ins-19 – INSulin related, Caenorhabditis elegans [Q71UE4]

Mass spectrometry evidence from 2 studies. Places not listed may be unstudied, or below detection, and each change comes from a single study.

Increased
day 5 vs day 1 of adulthood, wild type — whole adult C. elegans worms — 9.4-fold (n=4)
day 15 vs day 1 of adulthood, wild type — whole adult C. elegans worms — 12-fold (n=4)
adult day 12 vs adult day 2, both control RNAi — whole adult Caenorhabditis elegans worms fed E. coli HT115 — quantified only in control day 12 (n=5)

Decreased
tif-1A RNAi vs control RNAi at adult day 12 — whole adult Caenorhabditis elegans worms fed E. coli HT115 — 5.7-fold (n=5)